# Bos taurus RAB3GAP1, Rab3 GTPase-activating protein catalytic subunit

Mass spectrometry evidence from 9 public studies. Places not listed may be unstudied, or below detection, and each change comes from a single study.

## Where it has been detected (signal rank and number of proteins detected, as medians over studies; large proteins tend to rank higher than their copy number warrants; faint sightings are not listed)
arcuate nucleus [no. 700 of 4300 (1 study)]
8-12 cell embryo [no. 570 of 1600 (1 study)]
4-6 cell embryo [no. 680 of 1600 (1 study)]
embryo [no. 740 of 1700 (1 study)]
anterior pituitary [no. 1200 of 3800 (1 study)]
kidney [no. 1700 of 5200 (1 study)]
granulosa cells [no. 1800 of 4100 (1 study)]
testis [no. 2000 of 4400 (1 study)]
submandibular gland [no. 1900 of 3100 (1 study)]
myoblasts [no. 2500 of 4800 (1 study)]